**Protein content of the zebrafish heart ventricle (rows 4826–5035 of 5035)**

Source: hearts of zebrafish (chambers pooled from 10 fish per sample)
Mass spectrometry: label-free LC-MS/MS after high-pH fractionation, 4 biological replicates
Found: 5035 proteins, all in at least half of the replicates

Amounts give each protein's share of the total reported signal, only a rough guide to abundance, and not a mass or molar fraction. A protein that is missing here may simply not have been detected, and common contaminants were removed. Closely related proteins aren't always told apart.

4826. bicd2, bicaudal D homolog 2 (Drosophila)  0.5 ppm
4827. ENSDARG00000059452, Uncharacterized protein  0.49 ppm
4828. arsa, arylsulfatase A  0.49 ppm
4829. gramd4b, GRAM domain containing 4  0.49 ppm
4830. tubgcp2, tubulin, gamma complex associated protein 2  0.49 ppm
4831. afg1lb, lactation elevated 1b  0.49 ppm
4832. acot11a, acyl-CoA thioesterase 11a  0.48 ppm
4833. ogdhb, oxoglutarate (alpha-ketoglutarate) dehydrogenase b (lipoamide)  0.48 ppm
4834. fam91a1, Protein FAM91A1  0.48 ppm
4835. ccdc115, coiled-coil domain containing 115  0.48 ppm
4836. atp9b, ATPase, class II, type 9B  0.48 ppm
4837. tbx20  0.48 ppm
4838. timeless, timeless homolog (Drosophila)  0.47 ppm
4839. nkx2.5, NK2 transcription factor related 5  0.47 ppm
4840. pcid2, PCI domain containing 2  0.47 ppm
4841. fuca2, fucosidase, alpha-L- 2, plasma  0.47 ppm
4842. uhrf1bp1l, UHRF1 (ICBP90) binding protein 1-like  0.47 ppm
4843. MDP1, magnesium-dependent phosphatase 1  0.47 ppm
4844. lpgat1, lysophosphatidylglycerol acyltransferase 1  0.46 ppm
4845. ptpn2a, protein tyrosine phosphatase, non-receptor type 2, a  0.46 ppm
4846. rasa1a, RAS p21 protein activator 1a  0.46 ppm
4847. larp1, La ribonucleoprotein domain family, member 1  0.46 ppm
4848. ENSDARG00000086869, three-finger protein 5 (LOC100003647), mRNA  0.45 ppm
4849. myl4, myosin, light chain 4, alkali  0.45 ppm
4850. cylda, cylindromatosis (turban tumor syndrome), a  0.45 ppm
4851. taf5, TAF5 RNA polymerase II, TATA box binding protein (TBP)-associated factor  0.45 ppm
4852. snx24, sorting nexin 24  0.45 ppm
4853. apbb2b, amyloid beta (A4) precursor protein-binding, family B, member 2b  0.44 ppm
4854. fblim1, filamin binding LIM protein 1  0.44 ppm
4855. prkcea, protein kinase C, epsilon a  0.44 ppm
4856. epd, ependymin  0.44 ppm
4857. pi4kb, phosphatidylinositol 4-kinase, catalytic, beta  0.44 ppm
4858. fam76b, Protein FAM76B  0.44 ppm
4859. ENSDARG00000087372, hook microtubule-tethering protein 1  0.44 ppm
4860. ENSDARG00000090744, Uncharacterized protein  0.44 ppm
4861. atad1a, Outer mitochondrial transmembrane helix translocase  0.43 ppm
4862. zgc:56556, chromosome 5 open reading frame 22  0.43 ppm
4863. irak4, interleukin-1 receptor-associated kinase 4  0.43 ppm
4864. ENSDARG00000089532, Uncharacterized protein  0.43 ppm
4865. tmod4, tropomodulin 4 (muscle)  0.43 ppm
4866. jph1b, junctophilin 1b  0.43 ppm
4867. wwc1, WW and C2 domain containing 1  0.43 ppm
4868. cux1b, cut-like homeobox 1b  0.43 ppm
4869. zgc:153012, TSC22 domain family, member 4  0.43 ppm
4870. farp1, FERM, RhoGEF (ARHGEF) and pleckstrin domain protein 1 (chondrocyte-derived)  0.42 ppm
4871. RNF31, Uncharacterized protein  0.42 ppm
4872. ccdc80, Coiled-coil domain-containing protein 80  0.42 ppm
4873. tbc1d23, TBC1 domain family, member 23  0.42 ppm
4874. elp5, elongator acetyltransferase complex subunit 5  0.42 ppm
4875. ENSDARG00000058941, Uncharacterized protein  0.42 ppm
4876. nadl1.1, neural adhesion molecule L1.1  0.41 ppm
4877. abcg2c, ATP-binding cassette, sub-family G (WHITE), member 2c  0.41 ppm
4878. mogs, mannosyl-oligosaccharide glucosidase  0.41 ppm
4879. chd9, chromodomain helicase DNA binding protein 9  0.41 ppm
4880. vav2, vav 2 guanine nucleotide exchange factor  0.41 ppm
4881. numb, numb homolog (Drosophila)  0.41 ppm
4882. rab3db, RAB3D, member RAS oncogene family, b  0.41 ppm
4883. SLC9A1, solute carrier family 9, subfamily A (NHE1, cation proton antiporter 1), member 1  0.41 ppm
4884. capn9, calpain 9  0.41 ppm
4885. ivns1abpb, influenza virus NS1A binding protein b  0.41 ppm
4886. lipf, lipase, gastric  0.41 ppm
4887. si:ch1073-15f12.3, netrin G2  0.41 ppm
4888. mrc1b, mannose receptor, C type 1b  0.41 ppm
4889. ppp1r12c, protein phosphatase 1, regulatory subunit 12C  0.4 ppm
4890. isg15, ISG15 ubiquitin-like modifier  0.4 ppm
4891. med20, mediator complex subunit 20  0.4 ppm
4892. si:dkey-29p10.4, si:dkey-29p10.4  0.4 ppm
4893. si:dkey-20d21.12, si:dkey-20d21.12  0.4 ppm
4894. glmna, glomulin, FKBP associated protein a  0.4 ppm
4895. LOC793137, lecithin-cholesterol acyltransferase  0.4 ppm
4896. fam3c, Protein FAM3C  0.4 ppm
4897. dnph1, 5-hydroxymethyl-dUMP N-hydrolase  0.4 ppm
4898. hhipl1, HHIP-like 1  0.39 ppm
4899. tsc2, tuberous sclerosis 2  0.39 ppm
4900. ahctf1, AT hook containing transcription factor 1  0.39 ppm
4901. smpd2a, sphingomyelin phosphodiesterase 2a, neutral  0.39 ppm
4902. dhcr24, 24-dehydrocholesterol reductase  0.39 ppm
4903. lrch1, leucine-rich repeats and calponin homology (CH) domain containing 1  0.39 ppm
4904. tcea2, transcription elongation factor A (SII), 2  0.39 ppm
4905. itpr2, inositol 1,4,5-triphosphate receptor, type 2  0.38 ppm
4906. elp2, elongation protein 2 homolog (S. cerevisiae)  0.38 ppm
4907. LOC799904, III-FBPL precursor (LOC799904), mRNA  0.38 ppm
4908. prmt5, protein arginine methyltransferase 5  0.38 ppm
4909. flt1, fms-related tyrosine kinase 1 (vascular endothelial growth factor/vascular permeability factor receptor)  0.38 ppm
4910. naa40, N-alpha-acetyltransferase 40  0.38 ppm
4911. sod3b, superoxide dismutase 3, extracellular b  0.38 ppm
4912. ppap2d  0.38 ppm
4913. dhx8, DEAH (Asp-Glu-Ala-His) box polypeptide 8  0.37 ppm
4914. nrp2b, neuropilin 2b  0.37 ppm
4915. fam192a, family with sequence similarity 192, member A  0.37 ppm
4916. ciz1a, cdkn1a interacting zinc finger protein 1a  0.37 ppm
4917. mat1a, methionine adenosyltransferase I, alpha  0.37 ppm
4918. sde2, SDE2 telomere maintenance homolog (S. pombe)  0.36 ppm
4919. zmat2, zinc finger, matrin type 2  0.36 ppm
4920. frem2b, Fras1 related extracellular matrix protein 2b  0.36 ppm
4921. sap130a, Sin3A-associated protein a  0.36 ppm
4922. pdp2, putative pyruvate dehydrogenase phosphatase isoenzyme 2  0.36 ppm
4923. arg2, arginase, type II  0.36 ppm
4924. mtrf1l, mitochondrial translational release factor 1-like  0.36 ppm
4925. rmnd1, required for meiotic nuclear division 1 homolog (S. cerevisiae)  0.36 ppm
4926. psat1, phosphoserine aminotransferase 1  0.35 ppm
4927. smpd1, sphingomyelin phosphodiesterase 1, acid lysosomal  0.35 ppm
4928. crp2, C-reactive protein 2  0.35 ppm
4929. zgc:153047, cyclin Y-like 1  0.35 ppm
4930. zgc:103438  0.35 ppm
4931. phax, phosphorylated adaptor for RNA export  0.35 ppm
4932. ENSDARG00000086688  0.35 ppm
4933. raf1a, v-raf-1 murine leukemia viral oncogene homolog 1a  0.35 ppm
4934. prpf4bb, PRP4 pre-mRNA processing factor 4 homolog Bb  0.34 ppm
4935. ptk2.2, protein tyrosine kinase 2b  0.34 ppm
4936. sin3ab, SIN3 homolog A, transcription regulator (yeast) b  0.34 ppm
4937. rmdn2, regulator of microtubule dynamics 2  0.34 ppm
4938. ngrn, neugrin, neurite outgrowth associated  0.34 ppm
4939. PPIC, peptidylprolyl isomerase C (cyclophilin C)  0.34 ppm
4940. eif4enif1, eukaryotic translation initiation factor 4E nuclear import factor 1  0.34 ppm
4941. gsk3aa, glycogen synthase kinase 3 alpha a  0.34 ppm
4942. zc3hc1, zinc finger, C3HC-type containing 1  0.33 ppm
4943. si:dkey-219c3.2, si:dkey-219c3.2  0.33 ppm
4944. ENSDARG00000086499, raftlin, lipid raft linker 1  0.33 ppm
4945. egln1b, egl nine homolog 1 (C. elegans)  0.33 ppm
4946. MCC, mutated in colorectal cancers  0.33 ppm
4947. lmf2a, lipase maturation factor 2a  0.33 ppm
4948. grk4, G protein-coupled receptor kinase 4  0.33 ppm
4949. si:ch211-259g3.4  0.33 ppm
4950. hnrnpa3, heterogeneous nuclear ribonucleoprotein A3  0.33 ppm
4951. zgc:91891, methylenetetrahydrofolate dehydrogenase (NADP+ dependent) 2, methenyltetrahydrofolate cyclohydrolase  0.32 ppm
4952. slc25a14, solute carrier family 25 (mitochondrial carrier, brain), member 14  0.32 ppm
4953. fgfr1op2, FGFR1 oncogene partner 2 homolog  0.32 ppm
4954. morf4l1, mortality factor 4 like 1  0.32 ppm
4955. ppp1r3db, protein phosphatase 1, regulatory (inhibitor) subunit 3D b  0.32 ppm
4956. ENSDARG00000088495, DnaJ (Hsp40) homolog, subfamily C, member 11  0.32 ppm
4957. zgc:103692, chromosome 9 open reading frame 78  0.32 ppm
4958. esrra, estrogen-related receptor alpha  0.32 ppm
4959. sfxn1, sideroflexin 1  0.31 ppm
4960. ccs, copper chaperone for superoxide dismutase  0.31 ppm
4961. rab27b, RAB27B, member RAS oncogene family  0.31 ppm
4962. rrbp1b, ribosome binding protein 1 homolog b (dog)  0.31 ppm
4963. zdhhc8b, Palmitoyltransferase ZDHHC8B  0.31 ppm
4964. wdr33, WD repeat domain 33  0.31 ppm
4965. rbms1a, RNA binding motif, single stranded interacting protein 1a  0.31 ppm
4966. tppp2, tubulin polymerization-promoting protein family member 2  0.31 ppm
4967. loxl1, lysyl oxidase-like 1  0.31 ppm
4968. exosc5, exosome component 5  0.3 ppm
4969. nudt7, nudix (nucleoside diphosphate linked moiety X)-type motif 7  0.3 ppm
4970. scaf11, SR-related CTD-associated factor 11  0.3 ppm
4971. ppp2r3a, protein phosphatase 2, regulatory subunit B, alpha  0.29 ppm
4972. aasdhppt, aminoadipate-semialdehyde dehydrogenase-phosphopantetheinyl transferase  0.28 ppm
4973. PARP14  0.28 ppm
4974. ube3c, ubiquitin protein ligase E3C  0.28 ppm
4975. ppp2ca, protein phosphatase 2 (formerly 2A), catalytic subunit, alpha isoform  0.27 ppm
4976. cald1b, caldesmon 1  0.27 ppm
4977. minpp1b, multiple inositol polyphosphate histidine phosphatase, 1b  0.27 ppm
4978. crnkl1, crooked neck pre-mRNA splicing factor-like 1 (Drosophila)  0.27 ppm
4979. stxbp5b, syntaxin binding protein 5b (tomosyn)  0.27 ppm
4980. ap1s1, adaptor-related protein complex 1, sigma 1 subunit  0.27 ppm
4981. tep1, telomerase-associated protein 1  0.26 ppm
4982. CU855890.3, Uncharacterized protein  0.26 ppm
4983. arhgap5, Rho GTPase activating protein 5  0.26 ppm
4984. gak, cyclin G associated kinase  0.26 ppm
4985. cc2d1b, coiled-coil and C2 domain containing 1B  0.25 ppm
4986. zmp:0000001175, Uncharacterized protein  0.25 ppm
4987. rab3ip, RAB3A interacting protein (rabin3)  0.25 ppm
4988. nelfe, negative elongation factor complex member E  0.25 ppm
4989. ska2, spindle and kinetochore associated complex subunit 2  0.25 ppm
4990. rab1bb, RAB1B, member RAS oncogene family b  0.25 ppm
4991. ptpn2b, protein tyrosine phosphatase, non-receptor type 2, b  0.25 ppm
4992. plekha1b, pleckstrin homology domain containing, family A (phosphoinositide binding specific) member 1  0.25 ppm
4993. ARHGEF17, Rho guanine nucleotide exchange factor (GEF) 17  0.24 ppm
4994. itfg1, Uncharacterized protein  0.24 ppm
4995. znf384l, zinc finger protein 384 like  0.24 ppm
4996. znf395, zinc finger protein 395  0.24 ppm
4997. alkbh5, RNA demethylase ALKBH5  0.24 ppm
4998. unc119b, Protein unc-119 homolog B  0.23 ppm
4999. sypl1, synaptophysin-like 1  0.23 ppm
5000. tax1bp1b, Tax1 (human T-cell leukemia virus type I) binding protein 1b  0.23 ppm
5001. idi1, isopentenyl-diphosphate delta isomerase 1  0.23 ppm
5002. elmsan1a, ELM2 and Myb/SANT-like domain containing 1  0.22 ppm
5003. rhpn2, rhophilin, Rho GTPase binding protein 2  0.22 ppm
5004. rbm15, RNA binding motif protein 15  0.22 ppm
5005. larp4ab, La ribonucleoprotein domain family, member 4Ab  0.21 ppm
5006. vps51, vacuolar protein sorting 51 homolog (S. cerevisiae)  0.21 ppm
5007. CABZ01054965.1, interleukin 1 receptor, type I  0.21 ppm
5008. parp16, poly (ADP-ribose) polymerase family, member 16  0.21 ppm
5009. eya3, eyes absent homolog 3  0.21 ppm
5010. ENSDARG00000076059, dedicator of cytokinesis 1  0.2 ppm
5011. p3h3, leprecan-like 2  0.19 ppm
5012. colgalt1, collagen beta(1-O)galactosyltransferase 1  0.19 ppm
5013. nudt22, nudix (nucleoside diphosphate linked moiety X)-type motif 22  0.19 ppm
5014. clec16a, C-type lectin domain family 16, member A  0.18 ppm
5015. kctd2, potassium channel tetramerisation domain containing 2  0.18 ppm
5016. ALKBH3, chromosome 11 open reading frame 96  0.18 ppm
5017. CABZ01077218.1, Uncharacterized protein  0.18 ppm
5018. nme7, non-metastatic cells 7, protein expressed in (nucleoside-diphosphate kinase)  0.18 ppm
5019. CABZ01016547.1, chromosome 10 open reading frame 71  0.17 ppm
5020. ZNFX1, zinc finger, NFX1-type containing 1  0.16 ppm
5021. gpatch11, G patch domain containing 11  0.15 ppm
5022. dip2a, DIP2 disco-interacting protein 2 homolog A  0.13 ppm
5023. ENSDARG00000079289  0.13 ppm
5024. vtna, vitronectin a  0.12 ppm
5025. stim1a, stromal interaction molecule 1a  0.12 ppm
5026. si:ch211-216l23.2  0.12 ppm
5027. crym, crystallin, mu  0.11 ppm
5028. fam208ab, family with sequence similarity 208, member Ab  0.11 ppm
5029. pgghg, ATH1, acid trehalase-like 1 (yeast)  0.11 ppm
5030. nedd1, neural precursor cell expressed, developmentally down-regulated 1  0.1 ppm
5031. phldb1a, pleckstrin homology-like domain, family B, member 1a  0.099 ppm
5032. si:ch211-157b11.14  0.096 ppm
5033. ncam3, si:dkey-77d17.6  0.076 ppm
5034. caspbl, caspase b, like  0.057 ppm
5035. ftr96, tripartite motif containing 47  0.051 ppm